**rpsQ, Small ribosomal subunit protein uS17, Escherichia coli**

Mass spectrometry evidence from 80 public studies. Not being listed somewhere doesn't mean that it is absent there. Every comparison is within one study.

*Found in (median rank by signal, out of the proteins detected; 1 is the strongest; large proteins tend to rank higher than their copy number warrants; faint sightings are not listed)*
- cultured cells (Escherichia coli with Escherichia phage hildybeyeler); rank 21 of 2400 (1 study)
- cultured cells (Escherichia coli with Escherichia virus T7); rank 180 of 2700 (1 study)
- cultured cells (Escherichia coli with Eggerthella lenta); rank 120 of 1300 (1 study)
- cultured cells (Escherichia coli with Piromyces finnis); rank 140 of 1600 (1 study)
- cultured cells; rank 180 of 1600 (65 studies, middle half 83 to 330)
- adhered cells; rank 270 of 1000 (1 study)
- biofilm; rank 520 of 2100 (2 studies, 180 to 860)
- SNU-C5 cells (Homo sapiens with Escherichia coli); rank 5100 of 9100 (1 study)

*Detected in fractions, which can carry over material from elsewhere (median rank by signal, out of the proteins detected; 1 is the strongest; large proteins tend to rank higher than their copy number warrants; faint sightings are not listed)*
- cultured cells, soluble high molecular weight fraction; rank 5 of 1800 (1 study)
- cultured cells, soluble fraction; rank 16 of 2100 (1 study)
- cultured cells, 30S ribosomal particles; rank 23 of 1000 (1 study)
- cultured cells, insoluble fraction; rank 33 of 1900 (3 studies, 28 to 46)
- cultured cells, extracellular vesicles; rank 34 of 660 (2 studies, 28 to 39)
- cultured cells, ribosomes; rank 22 of 260 (1 study)
- cultured cells, 20S particles; rank 74 of 1100 (1 study)
- cultured cells, 40S particles; rank 79 of 1000 (1 study)
- cultured cells, 50S ribosomal subunits; rank 76 of 560 (1 study)
- cultured cells, 50S ribosomal particles; rank 100 of 860 (1 study)
- cultured cells, membrane vesicles, gradient fraction 2; rank 140 of 760 (1 study)
- cultured cells, OOPS interphase; rank 190 of 1100 (1 study)
- cultured cells, membrane vesicles, gradient fraction 11; rank 350 of 1900 (1 study)
- cultured cells, membranes; rank 330 of 1600 (2 studies, 260 to 400)
- cultured cells, membrane vesicles, gradient fraction 3; rank 330 of 1600 (1 study)
- cultured cells, membrane vesicles, gradient fraction 4; rank 400 of 2000 (1 study)
- cultured cells, membrane vesicles, gradient fraction 5; rank 400 of 2000 (1 study)
- cultured cells, membrane vesicles, gradient fraction 6; rank 410 of 2000 (1 study)
- cultured cells, membrane vesicles, gradient fraction 7; rank 430 of 2000 (1 study)
- cultured cells, membrane vesicles; rank 380 of 1500 (1 study)
- cultured cells, membrane vesicles, gradient fraction 8; rank 440 of 2000 (1 study)

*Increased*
- Escherichia coli W3110 Δrha cells carrying a rhamnose-inducible expression vector, grown in LB; periplasmic hGH production (Hbp signal peptide) vs empty vector: 2-fold (n=3)
- Escherichia coli W3110 Δrha cells carrying a rhamnose-inducible expression vector, grown in LB; periplasmic hGH production (OmpA signal peptide) vs empty vector: 1.9-fold (n=3)
- Escherichia coli K-12 MG1655 cells grown in MOPS glucose minimal medium; aerobic vs anaerobic growth, wild type: 2.4-fold (n=3)
- Escherichia coli K-12 cells growing in LB; 90 min outgrowth vs stationary phase (0 min): 1.8-fold (n=2)
- Escherichia coli ATCC 25922 cells grown in LB to early stationary phase; corramycin (0.125x MIC) vs DMSO: 1.5-fold (n=4)
- human SNU-C5 colorectal cancer cells; EPEC-0 infection (2 h) vs uninfected: 10-fold (n=2)
- human SNU-C5 colorectal cancer cells; EPEC-1 infection (2 h) vs uninfected: 56-fold (n=2)
- human SNU-C5 colorectal cancer cells; EPEC-2 infection (2 h) vs uninfected: 43-fold (n=2)
- human SNU-C5 colorectal cancer cells; EPEC-1 TirAA infection (2 h) vs uninfected: 65-fold (n=2)

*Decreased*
- Escherichia coli MG1655 ibpA-yfp cells grown in LB broth; pLHR vs empty vector pRK767, both treated at 400 MPa for 3 min: 2.7-fold (n=4)
- 20S particles from sucrose gradients of Escherichia coli K-12 cells vs 30S ribosomal particles from sucrose gradients of Escherichia coli K-12 cells; 20S particles vs 30S particles, both in rneΔMTS strain: 5-fold (n=3)
- Escherichia coli K-12 DH5α cells grown in M9LB medium; early stationary phase vs exponential phase: 1.7-fold (n=3)
- OOPS interphase (protein-RNA adducts) from UV-cross-linked Escherichia coli K-12 DH5α cells grown in M9LB medium; early stationary phase vs exponential phase: 2-fold (n=3)
- formatotrophic engineered Escherichia coli strains carrying a mevalonate pathway plasmid, grown on formate and glucose; K4M-derived strains (cnFDH) vs K4e parent (psFDH), during mevalonate production: 1.9-fold (n=4)
- engineered formatotrophic Escherichia coli K4 strains carrying the mevalonate pathway plasmid; K4M* strain vs K4e parental strain, during mevalonate production: 1.9-fold (n=4)
- engineered formatotrophic Escherichia coli K4 strains carrying the mevalonate pathway plasmid; evolved K4Me1 vs K4e parental strain, during mevalonate production: 1.6-fold (n=4)
- engineered formatotrophic Escherichia coli K4 strains carrying the mevalonate pathway plasmid; evolved K4Me2 vs K4e parental strain, during mevalonate production: 2.3-fold (n=4)
- engineered formatotrophic Escherichia coli K4 strains; evolved K4Me2 vs K4e parental strain: 1.8-fold (n=3)

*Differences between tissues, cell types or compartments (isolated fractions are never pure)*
- Escherichia coli cultured cells; outer membrane vesicles vs parent whole bacteria: 4-fold higher (n=3)